# Sus scrofa RuvB-like helicase (A0A480JT72)

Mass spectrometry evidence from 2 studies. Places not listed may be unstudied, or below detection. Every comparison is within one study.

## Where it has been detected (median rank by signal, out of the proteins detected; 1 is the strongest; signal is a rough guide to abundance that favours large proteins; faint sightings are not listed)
- pituitary gland [no. 310 of 6400 (1 study)]
- small intestine submucosa [no. 440 of 1300 (1 study)]
- vocal fold [no. 1100 of 1600 (1 study)]